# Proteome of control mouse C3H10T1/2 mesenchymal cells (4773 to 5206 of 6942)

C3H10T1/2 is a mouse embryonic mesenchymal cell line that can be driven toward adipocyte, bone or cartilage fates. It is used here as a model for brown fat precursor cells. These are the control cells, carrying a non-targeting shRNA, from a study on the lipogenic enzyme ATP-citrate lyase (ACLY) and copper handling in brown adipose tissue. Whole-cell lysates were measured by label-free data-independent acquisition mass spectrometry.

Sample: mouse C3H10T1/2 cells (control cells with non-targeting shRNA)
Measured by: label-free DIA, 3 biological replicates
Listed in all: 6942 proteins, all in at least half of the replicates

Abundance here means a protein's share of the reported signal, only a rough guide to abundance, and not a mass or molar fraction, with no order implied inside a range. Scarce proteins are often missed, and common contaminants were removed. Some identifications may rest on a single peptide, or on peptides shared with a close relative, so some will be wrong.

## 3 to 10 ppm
Abcc5 ATP-binding cassette sub-family C member 5 [Q9R1X5]
Abcg2 Broad substrate specificity ATP-binding cassette transporter ABCG2 [Q7TMS5]
Acbd5 Acyl-CoA-binding domain-containing protein 5 [Q5XG73]
Acsf2 Medium-chain acyl-CoA ligase ACSF2, mitochondrial [Q8VCW8]
Actr8 Actin-related protein 8 [Q8R2S9]
Adam23 Disintegrin and metalloproteinase domain-containing protein 23 [Q9R1V7]
Adam9 Disintegrin and metalloproteinase domain-containing protein 9 [Q61072]
Adat1 tRNA-specific adenosine deaminase 1 [Q9JHI2]
Adgrl2 Adhesion G protein-coupled receptor L2 [Q8JZZ7]
Adi1 Acireductone dioxygenase [Q99JT9]
Ahdc1 Transcription factor Gibbin [Q6PAL7]
Akap13 A-kinase anchor protein 13 [E9Q394]
Akap8l A-kinase anchor protein 8-like [Q9R0L7]
Akt3 RAC-gamma serine/threonine-protein kinase [Q9WUA6]
Aldh3b1 Aldehyde dehydrogenase family 3 member B1 [Q80VQ0]
Aldh6a1 Methylmalonate-semialdehyde/malonate-semialdehyde dehydrogenase [acylating], mitochondrial [Q9EQ20]
Aldh7a1 Alpha-aminoadipic semialdehyde dehydrogenase [Q9DBF1]
Alkbh5 RNA demethylase ALKBH5 [Q3TSG4]
Als2 Alsin [Q920R0]
Amfr E3 ubiquitin-protein ligase AMFR [Q9R049]
Ankrd13a Ankyrin repeat domain-containing protein 13A [Q80UP5]
Ap3s1 AP-3 complex subunit sigma-1 [Q9DCR2]
Ap4e1 AP-4 complex subunit epsilon-1 [Q80V94]
Ap4s1 AP-4 complex subunit sigma-1 [Q9WVL1]
Ap5m1 AP-5 complex subunit mu-1 [Q8BJ63]
Arfrp1 ADP-ribosylation factor-related protein 1 [Q8BXL7]
Arhgap32 Rho GTPase-activating protein 32 [Q811P8]
Arhgef10 Rho guanine nucleotide exchange factor 10 [Q8C033]
Arl14ep ARL14 effector protein [Q8BIX3]
Armcx1 Armadillo repeat-containing X-linked protein 1 [Q9CX83]
Armcx2 Armadillo repeat-containing X-linked protein 2 [Q6A058]
Armt1 Damage-control phosphatase ARMT1 [A6H630]
Arrb2 Beta-arrestin-2 [Q91YI4]
Asap2 Arf-GAP with SH3 domain, ANK repeat and PH domain-containing protein 2 [Q7SIG6]
Atg13 Autophagy-related protein 13 [Q91YI1]
Atg2a Autophagy-related protein 2 homolog A [Q6P4T0]
Atg9a Autophagy-related protein 9A [Q68FE2]
Atn1 Atrophin-1 [O35126]
Atp11c Phospholipid-transporting ATPase 11C [Q9QZW0]
Atrn Attractin [Q9WU60]
Atxn1l Ataxin-1-like [P0C7T6]
Atxn3 Ataxin-3 [Q9CVD2]
Aven Cell death regulator Aven [Q9D9K3]
Avl9 Late secretory pathway protein AVL9 homolog [Q80U56]
B3galt6 Beta-1,3-galactosyltransferase 6 [Q91Z92]
Bbx HMG box transcription factor BBX [Q8VBW5]
Bcar3 Breast cancer anti-estrogen resistance protein 3 homolog [Q9QZK2]
Bmp2k BMP-2-inducible protein kinase [Q91Z96]
Bpifa3 BPI fold-containing family A member 3 [Q9D9J8]
Bub1 Mitotic checkpoint serine/threonine-protein kinase BUB1 [O08901]
Bud13 BUD13 homolog [Q8R149]
Calcrl Calcitonin gene-related peptide type 1 receptor [Q9R1W5]
Camsap1 Calmodulin-regulated spectrin-associated protein 1 [A2AHC3]
Casc3 Protein CASC3 [Q8K3W3]
Caskin2 Caskin-2 [Q8VHK1]
Ccdc50 Coiled-coil domain-containing protein 50 [Q810U5]
Cdan1 Codanin-1 [Q8CC12]
Cdc42bpa Serine/threonine-protein kinase MRCK alpha [Q3UU96]
Cdc42ep4 Cdc42 effector protein 4 [Q9JM96]
Cdh11 Cadherin-11 [P55288]
Cdkn1b Cyclin-dependent kinase inhibitor 1B [P46414]
Cdr2l Cerebellar degeneration-related protein 2-like [A2A6T1]
Cdt1 DNA replication factor Cdt1 [Q8R4E9]
Celsr1 Cadherin EGF LAG seven-pass G-type receptor 1 [O35161]
Cemip2 Cell surface hyaluronidase [Q5FWI3]
Cep250 Centrosome-associated protein CEP250 [Q60952]
Cep43 Centrosomal protein 43 [Q66JX5]
Cgas Cyclic GMP-AMP synthase [Q8C6L5]
Cibar1 CBY1-interacting BAR domain-containing protein 1 [Q8BP22]
Cic Protein capicua homolog [Q924A2]
Cln5 Bis(monoacylglycero)phosphate synthase CLN5 [Q3UMW8]
Clybl Citramalyl-CoA lyase, mitochondrial [Q8R4N0]
Cmc1 COX assembly mitochondrial protein homolog [Q9CPZ8]
Cnih4 Protein cornichon homolog 4 [Q9CX13]
Coq8b Atypical kinase COQ8B, mitochondrial [Q566J8]
Cox16 Cytochrome c oxidase assembly protein COX16 homolog, mitochondrial [Q9CR63]
Cpa1 Carboxypeptidase A1 [Q7TPZ8]
Cpeb2 Cytoplasmic polyadenylation element-binding protein 2 [Q812E0]
Crlf1 Cytokine receptor-like factor 1 [Q9JM58]
Cryab Alpha-crystallin B chain [P23927]
Cuedc1 CUE domain-containing protein 1 [Q8R3V6]
Cwc15 Spliceosome-associated protein CWC15 homolog [Q9JHS9]
Cyct Cytochrome c, testis-specific [P00015]
Dalrd3 DALR anticodon-binding domain-containing protein 3 [Q6PJN8]
Dctn6 Dynactin subunit 6 [Q9WUB4]
Ddx11 ATP-dependent DNA helicase DDX11 [Q6AXC6]
Ddx28 Probable ATP-dependent RNA helicase DDX28 [Q9CWT6]
Def8 Differentially expressed in FDCP 8 [Q99J78]
Dennd2b DENN domain-containing protein 2B [Q924W7]
Dgka Diacylglycerol kinase alpha [O88673]
Dhcr7 7-dehydrocholesterol reductase [O88455]
Dhx57 Putative ATP-dependent RNA helicase DHX57 [Q6P5D3]
Dipk2a Divergent protein kinase domain 2A [Q3USZ8]
Dlg5 Disks large homolog 5 [E9Q9R9]
Dmxl1 DmX-like protein 1 [Q6PNC0]
Dnajc21 DnaJ homolog subfamily C member 21 [E9Q8D0]
Dr1 Protein Dr1 [Q91WV0]
DSCC1 Sister chromatid cohesion protein DCC1 [Q14AI0]
Dse Dermatan-sulfate epimerase [Q8BLI4]
Dsp Desmoplakin [E9Q557]
Dtx2 Probable E3 ubiquitin-protein ligase DTX2 [Q8R3P2]
Dus2 tRNA-dihydrouridine(20) synthase [NAD(P)+]-like [Q9D7B1]
Dvl1 Segment polarity protein dishevelled homolog DVL-1 [P51141]
Ebf1 Transcription factor COE1 [Q07802]
Ecd Protein ecdysoneless homolog [Q9CS74]
Edem3 ER degradation-enhancing alpha-mannosidase-like protein 3 [Q2HXL6]
Egln1 Egl nine homolog 1 [Q91YE3]
Ehbp1 EH domain-binding protein 1 [Q69ZW3]
Eif2ak4 eIF-2-alpha kinase GCN2 [Q9QZ05]
Eloa Elongin-A [Q8CB77]
Entpd6 Ectonucleoside triphosphate diphosphohydrolase 6 [Q3U0P5]
Ephb2 Ephrin type-B receptor 2 [P54763]
Ercc4 DNA repair endonuclease XPF [Q9QZD4]
Ergic3 Endoplasmic reticulum-Golgi intermediate compartment protein 3 [Q9CQE7]
Esco2 N-acetyltransferase ESCO2 [Q8CIB9]
Ess2 Splicing factor ESS-2 homolog [O70279]
Evi5 Ecotropic viral integration site 5 protein [P97366]
Fah Fumarylacetoacetase [P35505]
Fam111a Serine protease FAM111A [Q9D2L9]
Fam118a Protein FAM118A [Q91YN1]
Fam76a Protein FAM76A [Q922G2]
Fam83d Protein FAM83D [Q9D7I8]
Fancd2 Fanconi anemia group D2 protein homolog [Q80V62]
Fanci Fanconi anemia group I protein homolog [Q8K368]
Fis1 Mitochondrial fission 1 protein [Q9CQ92]
Fiz1 Flt3-interacting zinc finger protein 1 [Q9WTJ4]
Flad1 FAD synthase [Q8R123]
Flt1 Vascular endothelial growth factor receptor 1 [P35969]
Fmn1 Formin-1 [Q05860]
Foxc2 Forkhead box protein C2 [Q61850]
Foxo3 Forkhead box protein O3 [Q9WVH4]
Foxred1 FAD-dependent oxidoreductase domain-containing protein 1 [Q3TQB2]
Frs2 Fibroblast growth factor receptor substrate 2 [Q8C180]
Gad1 Glutamate decarboxylase 1 [P48318]
Gadd45gip1 Large ribosomal subunit protein mL64 [Q9CR59]
Galnt10 Polypeptide N-acetylgalactosaminyltransferase 10 [Q6P9S7]
Gapdhs Glyceraldehyde-3-phosphate dehydrogenase, testis-specific [Q64467]
Gas2l1 GAS2-like protein 1 [Q8JZP9]
Gatd3 Glutamine amidotransferase-like class 1 domain-containing protein 3, mitochondrial [Q9D172]
Gemin8 Gem-associated protein 8 [Q8BHE1]
Ggact Gamma-glutamylaminecyclotransferase [Q923B0]
Ggct Gamma-glutamylcyclotransferase [Q9D7X8]
Ggta1 N-acetyllactosaminide alpha-1,3-galactosyltransferase [P23336]
Glce D-glucuronyl C5-epimerase [Q9EPS3]
Gli3 Transcriptional activator GLI3 [Q61602]
Glt8d1 Glycosyltransferase 8 domain-containing protein 1 [Q6NSU3]
Gng12 Guanine nucleotide-binding protein G(I)/G(S)/G(O) subunit gamma-12 [Q9DAS9]
Golga4 Golgin subfamily A member 4 [Q91VW5]
Golga7 Golgin subfamily A member 7 [Q91W53]
Gpat4 Glycerol-3-phosphate acyltransferase 4 [Q8K2C8]
Gpatch1 G patch domain-containing protein 1 [Q9DBM1]
Gpnmb Transmembrane glycoprotein NMB [Q99P91]
Grk5 G protein-coupled receptor kinase 5 [Q8VEB1]
Grk6 G protein-coupled receptor kinase 6 [O70293]
Gskip GSK3B-interacting protein [Q8BGR8]
Gstt3 Glutathione S-transferase theta-3 [Q99L20]
Gtf3c2 General transcription factor 3C polypeptide 2 [Q8BL74]
Guf1 Translation factor Guf1, mitochondrial [Q8C3X4]
Gulp1 PTB domain-containing engulfment adapter protein 1 [Q8K2A1]
Habp4 Intracellular hyaluronan-binding protein 4 [Q9JKS5]
Hace1 E3 ubiquitin-protein ligase HACE1 [Q3U0D9]
Hcfc2 Host cell factor 2 [Q9D968]
Hdac10 Polyamine deacetylase HDAC10 [Q6P3E7]
Hdgfl3 Hepatoma-derived growth factor-related protein 3 [Q9JMG7]
Hdhd3 Haloacid dehalogenase-like hydrolase domain-containing protein 3 [Q9CYW4]
Hebp1 Heme-binding protein 1 [Q9R257]
Hint3 Adenosine 5'-monophosphoramidase HINT3 [Q9CPS6]
Hjurp Holliday junction recognition protein [Q6PG16]
Hps3 BLOC-2 complex member HPS3 [Q91VB4]
Hsd3b7 3 beta-hydroxysteroid dehydrogenase type 7 [Q9EQC1]
Htt Huntingtin [P42859]
Hus1 Checkpoint protein HUS1 [Q8BQY8]
Ier3ip1 Immediate early response 3-interacting protein 1 [Q9CR20]
Ifi211 Interferon-activable protein 211 [P0DOV1]
Ifih1 Interferon-induced helicase C domain-containing protein 1 [Q8R5F7]
Ift140 Intraflagellar transport protein 140 homolog [E9PY46]
Ino80c INO80 complex subunit C [Q8BHA0]
Inpp5b Type II inositol 1,4,5-trisphosphate 5-phosphatase [Q8K337]
Ints2 Integrator complex subunit 2 [Q80UK8]
Ireb2 Iron-responsive element-binding protein 2 [Q811J3]
Irgm2 Immunity-related GTPase family M protein 2 [A0A140LIF8]
Irs2 Insulin receptor substrate 2 [P81122]
Isg20l2 Interferon-stimulated 20 kDa exonuclease-like 2 [Q3U1G5]
Isoc2a Isochorismatase domain-containing protein 2A [P85094]
Itgbl1 Integrin beta-like protein 1 [Q8VDV0]
Jmjd1c Probable JmjC domain-containing histone demethylation protein 2C [Q69ZK6]
Kansl1 KAT8 regulatory NSL complex subunit 1 [Q80TG1]
Kat2a Histone acetyltransferase KAT2A [Q9JHD2]
Katnb1 Katanin p80 WD40 repeat-containing subunit B1 [Q8BG40]
Kctd10 BTB/POZ domain-containing adapter for CUL3-mediated RhoA degradation protein 3 [Q922M3]
Kdm5c Lysine-specific demethylase 5C [P41230]
Kdm6a Lysine-specific demethylase 6A [O70546]
Khdc4 KH homology domain-containing protein 4 [Q3TCX3]
Klhdc2 Kelch domain-containing protein 2 [Q4G5Y1]
Klhl11 Kelch-like protein 11 [Q8CE33]
Klhl42 Kelch-like protein 42 [Q8BFQ9]
Kpna3 Importin subunit alpha-4 [O35344]
Kptn KICSTOR complex protein kaptin [Q8VCX6]
Ldlrap1 Low density lipoprotein receptor adapter protein 1 [Q8C142]
Lrch3 DISP complex protein LRCH3 [Q8BVU0]
Lrig1 Leucine-rich repeats and immunoglobulin-like domains protein 1 [P70193]
Lrrc45 Leucine-rich repeat-containing protein 45 [Q8CIM1]
Lrrcc1 Leucine-rich repeat and coiled-coil domain-containing protein 1 [Q69ZB0]
Lrsam1 E3 ubiquitin-protein ligase LRSAM1 [Q80ZI6]
Lzts2 Leucine zipper putative tumor suppressor 2 [Q91YU6]
Maco1 Macoilin [Q7TQE6]
Magee1 Melanoma-associated antigen E1 [Q6PCZ4]
Magi3 Membrane-associated guanylate kinase, WW and PDZ domain-containing protein 3 [Q9EQJ9]
Map3k4 Mitogen-activated protein kinase kinase kinase 4 [O08648]
Map3k5 Mitogen-activated protein kinase kinase kinase 5 [O35099]
Marf1 Meiosis regulator and mRNA stability factor 1 [Q8BJ34]
Masp1 Mannan-binding lectin serine protease 1 [P98064]
Mavs Mitochondrial antiviral-signaling protein [Q8VCF0]
Maz Myc-associated zinc finger protein [P56671]
Mcoln1 Mucolipin-1 [Q99J21]
Med12 Mediator of RNA polymerase II transcription subunit 12 [A2AGH6]
Med25/Ptov1 Mediator of RNA polymerase II transcription subunit 25 [Q8VCB2]
Med30 Mediator of RNA polymerase II transcription subunit 30 [Q9CQI9]
Men1 Menin [O88559]
Mepce 7SK snRNA methylphosphate capping enzyme [Q8K3A9]
Mgat4b Alpha-1,3-mannosyl-glycoprotein 4-beta-N-acetylglucosaminyltransferase B [Q812F8]
Mgme1 Mitochondrial genome maintenance exonuclease 1 [Q9CXC3]
Mgst3 Glutathione S-transferase 3, mitochondrial [Q9CPU4]
Mib1 E3 ubiquitin-protein ligase MIB1 [Q80SY4]
Micu2 Calcium uptake protein 2, mitochondrial [Q8CD10]
Mier1 Mesoderm induction early response protein 1 [Q5UAK0]
Mlh1 DNA mismatch repair protein Mlh1 [Q9JK91]
Mmgt1 ER membrane protein complex subunit 5 [Q8K273]
Mphosph6 M-phase phosphoprotein 6 [Q9D1Q1]
Mplkip M-phase-specific PLK1-interacting protein [Q9D011]
Mrfap1 MORF4 family-associated protein 1 [Q9CQL7]
Mrm1 rRNA methyltransferase 1, mitochondrial [Q99J25]
Mrpl55 Large ribosomal subunit protein mL55 [Q9CZ83]
Mrps25 Small ribosomal subunit protein mS25 [Q9D125]
Mrps6 Small ribosomal subunit protein bS6m [P58064]
Msantd2 Myb/SANT-like DNA-binding domain-containing protein 2 [Q6NZR2]
Mthfs 5-formyltetrahydrofolate cyclo-ligase [Q9D110]
Mtif2 Translation initiation factor IF-2, mitochondrial [Q91YJ5]
Mtmr6 Phosphatidylinositol-3,5-bisphosphate 3-phosphatase MTMR6 [Q8VE11]
Mtnd5 NADH-ubiquinone oxidoreductase chain 5 [P03921]
Mvb12a Multivesicular body subunit 12A [Q78HU3]
Mylk Myosin light chain kinase, smooth muscle [Q6PDN3]
Myo19 Unconventional myosin-XIX [Q5SV80]
Naaa N-acylethanolamine-hydrolyzing acid amidase [Q9D7V9]
Ncaph2 Condensin-2 complex subunit H2 [Q8BSP2]
Ncoa6 Nuclear receptor coactivator 6 [Q9JL19]
Ndel1 Nuclear distribution protein nudE-like 1 [Q9ERR1]
Ndor1 NADPH-dependent diflavin oxidoreductase 1 [A2AI05]
Nek6 Serine/threonine-protein kinase Nek6 [Q9ES70]
Neu1 Sialidase-1 [O35657]
Nfat5 Nuclear factor of activated T-cells 5 [Q9WV30]
Nfatc1 Nuclear factor of activated T-cells, cytoplasmic 1 [O88942]
Nfkbia NF-kappa-B inhibitor alpha [Q9Z1E3]
Nkiras2 NF-kappa-B inhibitor-interacting Ras-like protein 2 [Q9CR56]
Noa1 Nitric oxide-associated protein 1 [Q9JJG9]
Npr2 Atrial natriuretic peptide receptor 2 [Q6VVW5]
Nsl1 Kinetochore-associated protein NSL1 homolog [Q8K305]
Nsmce3 Non-structural maintenance of chromosomes element 3 homolog [Q9CPR8]
Nt5dc1 5'-nucleotidase domain-containing protein 1 [Q8C5P5]
Nubp1 Cytosolic Fe-S cluster assembly factor NUBP1 [Q9R060]
Osbpl8/Osbpl5 Oxysterol-binding protein-related protein 8 [B9EJ86]
Osgepl1 tRNA N6-adenosine threonylcarbamoyltransferase, mitochondrial [Q6PEB4]
Pald1 Paladin [P70261]
Pam Peptidyl-glycine alpha-amidating monooxygenase [P97467]
Papss2 Bifunctional 3'-phosphoadenosine 5'-phosphosulfate synthase 2 [O88428]
Pclaf PCNA-associated factor [Q9CQX4]
Pdcd4 Programmed cell death protein 4 [Q61823]
Pdf Peptide deformylase, mitochondrial [S4R2K0]
Pdk4 [Pyruvate dehydrogenase (acetyl-transferring)] kinase isozyme 4, mitochondrial [O70571]
Pex19 Peroxisomal biogenesis factor 19 [Q8VCI5]
Pex6 Peroxisomal ATPase PEX6 [Q99LC9]
Pgpep1 Pyroglutamyl-peptidase 1 [Q9ESW8]
Pias4 E3 SUMO-protein ligase PIAS4 [Q9JM05]
Pid1 PTB-containing, cubilin and LRP1-interacting protein [Q3UBG2]
Pign GPI ethanolamine phosphate transferase 1 [Q9R1S3]
Pik3ca Phosphatidylinositol 4,5-bisphosphate 3-kinase catalytic subunit alpha isoform [P42337]
Pik3r1 Phosphatidylinositol 3-kinase regulatory subunit alpha [P26450]
Pip4k2c Phosphatidylinositol 5-phosphate 4-kinase type-2 gamma [Q91XU3]
Pip5k1a Phosphatidylinositol 4-phosphate 5-kinase type-1 alpha [P70182]
Plcb1 1-phosphatidylinositol 4,5-bisphosphate phosphodiesterase beta-1 [Q9Z1B3]
Plekha3 Pleckstrin homology domain-containing family A member 3 [Q9ERS4]
Plekhm1 Pleckstrin homology domain-containing family M member 1 [Q7TSI1]
Pnisr Arginine/serine-rich protein PNISR [A2AJT4]
Pno1 RNA-binding protein PNO1 [Q9CPS7]
Pnpla6 Patatin-like phospholipase domain-containing protein 6 [Q3TRM4]
Pole3 DNA polymerase epsilon subunit 3 [Q9JKP7]
Polr2e DNA-directed RNA polymerases I, II, and III subunit RPABC1 [Q80UW8]
Polr2l DNA-directed RNA polymerases I, II, and III subunit RPABC5 [P62876]
Polr3e DNA-directed RNA polymerase III subunit RPC5 [Q9CZT4]
Polr3g DNA-directed RNA polymerase III subunit RPC7 [Q6NXY9]
Pom121 Nuclear envelope pore membrane protein POM 121 [Q8K3Z9]
Prcp Lysosomal Pro-X carboxypeptidase [Q7TMR0]
Prelid1 PRELI domain-containing protein 1, mitochondrial [Q8R107]
Prmt6 Protein arginine N-methyltransferase 6 [Q6NZB1]
Prr14 Proline-rich protein 14 [Q7TPN9]
Psmb1 Proteasome subunit beta type-1 [O09061]
Ptk2b Protein-tyrosine kinase 2-beta [Q9QVP9]
Pxylp1 2-phosphoxylose phosphatase 1 [Q8BHA9]
Q3TTL0 Uncharacterized protein C3orf38 homolog
Q3U6N9 UPF0488 protein C8orf33 homolog
Q91WD4 UPF0415 protein C7orf25 homolog
Q9CR55 UPF0547 protein C16orf87 homolog
Qsox2 Sulfhydryl oxidase 2 [Q3TMX7]
R3hdm2 R3H domain-containing protein 2 [Q80TM6]
Rab3a Ras-related protein Rab-3A [P63011]
Rad1 Cell cycle checkpoint protein RAD1 [Q9QWZ1]
Ralgapb Ral GTPase-activating protein subunit beta [Q8BQZ4]
Rapgef2 Rap guanine nucleotide exchange factor 2 [Q8CHG7]
Rasa2 Ras GTPase-activating protein 2 [P58069]
Rb1cc1 RB1-inducible coiled-coil protein 1 [Q9ESK9]
Rcn2 Reticulocalbin-2 [Q8BP92]
Reep3 Receptor expression-enhancing protein 3 [Q99KK1]
Reep5 Receptor expression-enhancing protein 5 [Q60870]
Relb Transcription factor RelB [Q04863]
Rere Arginine-glutamic acid dipeptide repeats protein [Q80TZ9]
Rgl3 Ral guanine nucleotide dissociation stimulator-like 3 [Q3UYI5]
Rgs10 Regulator of G-protein signaling 10 [Q9CQE5]
Rgs3 Regulator of G-protein signaling 3 [Q9DC04]
Rhobtb3 Rho-related BTB domain-containing protein 3 [Q9CTN4]
Ric1 Guanine nucleotide exchange factor subunit RIC1 [Q69ZJ7]
Ring1 E3 ubiquitin-protein ligase RING1 [O35730]
Rmc1 Regulator of MON1-CCZ1 complex [Q8VC42]
Rnaseh2b Ribonuclease H2 subunit B [Q80ZV0]
Rnf123 E3 ubiquitin-protein ligase RNF123 [Q5XPI3]
Rnf14 E3 ubiquitin-protein ligase RNF14 [Q9JI90]
Rnf157/Mgrn1 E3 ubiquitin ligase Rnf157 [Q3TEL6]
rp9 Retinitis pigmentosa 9 protein homolog [P97762]
Rpap2 Putative RNA polymerase II subunit B1 CTD phosphatase Rpap2 [Q8VC34]
Rrn3 RNA polymerase I-specific transcription initiation factor RRN3 [B2RS91]
Rrp36 Ribosomal RNA processing protein 36 homolog [Q3UFY0]
Rsl24d1 Probable ribosome biogenesis protein RLP24 [Q99L28]
Rufy3 Protein RUFY3 [Q9D394]
Sag/Arrb1 S-arrestin [P20443]
Scamp1 Secretory carrier-associated membrane protein 1 [Q8K021]
Sco1 Protein SCO1 homolog, mitochondrial [Q5SUC9]
Sco2 Protein SCO2 homolog, mitochondrial [Q8VCL2]
Scyl3 Protein-associating with the carboxyl-terminal domain of ezrin [Q9DBQ7]
Selenoo Protein adenylyltransferase SelO, mitochondrial [Q9DBC0]
Sepsecs O-phosphoseryl-tRNA(Sec) selenium transferase [Q6P6M7]
Serinc3 Serine incorporator 3 [Q9QZI9]
Setd2 Histone-lysine N-methyltransferase SETD2 [E9Q5F9]
Sf3b5 Splicing factor 3B subunit 5 [Q923D4]
Sh3d19 SH3 domain-containing protein 19 [Q91X43]
Shank1 SH3 and multiple ankyrin repeat domains protein 1 [D3YZU1]
Sipa1 Signal-induced proliferation-associated protein 1 [P46062]
Sipa1l3 Signal-induced proliferation-associated 1-like protein 3 [G3X9J0]
Sirt1 NAD-dependent protein deacetylase sirtuin-1 [Q923E4]
Sirt6 NAD-dependent protein deacylase sirtuin-6 [P59941]
Six1/Six2 Homeobox protein SIX1 [Q62231]
Slc25a16 Solute carrier family 25 member 16 [Q8C0K5]
Slc25a46 Mitochondrial outer membrane protein SLC25A46 [Q9CQS4]
Slc35b4 Nucleotide sugar transporter SLC35B4 [Q8CIA5]
Slc38a1 Sodium-coupled neutral amino acid symporter 1 [Q8K2P7]
Slc43a3 Equilibrative nucleobase transporter 1 [A2AVZ9]
Slc6a8 Sodium- and chloride-dependent creatine transporter 1 [Q8VBW1]
Slco3a1 Solute carrier organic anion transporter family member 3A1 [Q8R3L5]
Slu7 Pre-mRNA-splicing factor SLU7 [Q8BHJ9]
Smpd1 Sphingomyelin phosphodiesterase [Q04519]
Sod3 Extracellular superoxide dismutase [Cu-Zn] [O09164]
Spc25 Kinetochore protein Spc25 [Q3UA16]
Srsf4 Serine/arginine-rich splicing factor 4 [Q8VE97]
Stt3b Dolichyl-diphosphooligosaccharide--protein glycosyltransferase subunit STT3B [Q3TDQ1]
Stx2 Syntaxin-2 [Q00262]
Stxbp2 Syntaxin-binding protein 2 [Q64324]
Taf1 Transcription initiation factor TFIID subunit 1 [Q80UV9]
Taf5l TAF5-like RNA polymerase II p300/CBP-associated factor-associated factor 65 kDa subunit 5L [Q91WQ5]
Taf6 Transcription initiation factor TFIID subunit 6 [Q62311]
Taf6l TAF6-like RNA polymerase II p300/CBP-associated factor-associated factor 65 kDa subunit 6L [Q8R2K4]
Taf7 Transcription initiation factor TFIID subunit 7 [Q9R1C0]
Tagln Transgelin [P37804]
Tanc2 Protein TANC2 [A2A690]
Taok1 Serine/threonine-protein kinase TAO1 [Q5F2E8]
Tbc1d13 TBC1 domain family member 13 [Q8R3D1]
Tbpl1 TATA box-binding protein-like 1 [P62340]
Tfap2a/Tfap2b Transcription factor AP-2-alpha [P34056]
Tfb1m Dimethyladenosine transferase 1, mitochondrial [Q8JZM0]
Timm17a Mitochondrial import inner membrane translocase subunit Tim17-A [Q9Z0V8]
Timm21 Mitochondrial import inner membrane translocase subunit Tim21 [Q8CCM6]
Tinf2 TERF1-interacting nuclear factor 2 [Q9QXG9]
Tjp2 Tight junction protein 2 [Q9Z0U1]
Tm4sf1 Transmembrane 4 L6 family member 1 [Q64302]
Tm7sf3 Transmembrane 7 superfamily member 3 [Q9CRG1]
Tmem165 Putative divalent cation/proton antiporter TMEM165 [P52875]
Tmem63b Mechanosensitive cation channel TMEM63B [Q3TWI9]
Tnfaip3 Tumor necrosis factor alpha-induced protein 3 [Q60769]
Tomm40l Mitochondrial import receptor subunit TOM40B [Q9CZR3]
Tp53 Cellular tumor antigen p53 [P02340]
Tpbg Trophoblast glycoprotein [Q9Z0L0]
Tprg1l Tumor protein p63-regulated gene 1-like protein [Q9DBS2]
Traf3ip2 E3 ubiquitin ligase TRAF3IP2 [Q8N7N6]
Traf6 TNF receptor-associated factor 6 [P70196]
Traf7 E3 ubiquitin-protein ligase TRAF7 [Q922B6]
Trafd1 TRAF-type zinc finger domain-containing protein 1 [Q3UDK1]
Trappc2 Trafficking protein particle complex subunit 2 [Q9CQP2]
Trim12a Tripartite motif-containing protein 12A [Q99PQ1]
Trim26 Tripartite motif-containing protein 26 [Q99PN3]
Trim35 E3 ubiquitin-protein ligase TRIM35 [Q8C006]
Trim65 E3 ubiquitin-protein ligase TRIM65 [Q8BFW4]
Tsen2 tRNA-splicing endonuclease subunit Sen2 [Q6P7W5]
Tsen54 tRNA-splicing endonuclease subunit Sen54 [Q8C2A2]
Tspan11 Tetraspanin-11 [Q9D1D1]
Ttc27 Tetratricopeptide repeat protein 27 [Q8CD92]
Ttc33 Tetratricopeptide repeat protein 33 [Q9D6K7]
Ttc9c Tetratricopeptide repeat protein 9C [Q810A3]
Tti1 TELO2-interacting protein 1 homolog [Q91V83]
Tut4 Terminal uridylyltransferase 4 [B2RX14]
Txndc15 Thioredoxin domain-containing protein 15 [Q6P6J9]
Ube2s Ubiquitin-conjugating enzyme E2 S [Q921J4]
Ube4a Ubiquitin conjugation factor E4 A [E9Q735]
Ubl7 Ubiquitin-like protein 7 [Q91W67]
Ubqln1 Ubiquilin-1 [Q8R317]
Ugcg Ceramide glucosyltransferase [O88693]
Usp1 Ubiquitin carboxyl-terminal hydrolase 1 [Q8BJQ2]
Usp28 Ubiquitin carboxyl-terminal hydrolase 28 [Q5I043]
Usp32 Ubiquitin carboxyl-terminal hydrolase 32 [F8VPZ3]
Vamp4 Vesicle-associated membrane protein 4 [O70480]
Vars2 Valine--tRNA ligase, mitochondrial [Q3U2A8]
Vezt Vezatin [Q3ZK22]
Vps37a Vacuolar protein sorting-associated protein 37A [Q8CHS8]
Wdfy3 WD repeat and FYVE domain-containing protein 3 [Q6VNB8]
Wdr62 WD repeat-containing protein 62 [Q3U3T8]
Wdsub1 WD repeat, SAM and U-box domain-containing protein 1 [Q9D0I6]
Wwtr1 WW domain-containing transcription regulator protein 1 [Q9EPK5]
Xylb Xylulose kinase [Q3TNA1]
Zbtb11 Zinc finger and BTB domain-containing protein 11 [G5E8B9]
Zdhhc21 Palmitoyltransferase ZDHHC21 [Q9D270]
Zdhhc3 Palmitoyltransferase ZDHHC3 [Q8R173]
Zfand1 AN1-type zinc finger protein 1 [Q8BFR6]
Zfand2b AN1-type zinc finger protein 2B [Q91X58]
Zhx1 Zinc fingers and homeoboxes protein 1 [P70121]
Znf143 Zinc finger protein 143 [O70230]
Znf281 Zinc finger protein 281 [Q99LI5]
Znf668 Zinc finger protein 668 [Q8K2R5]
Znf687 Zinc finger protein 687 [Q9D2D7]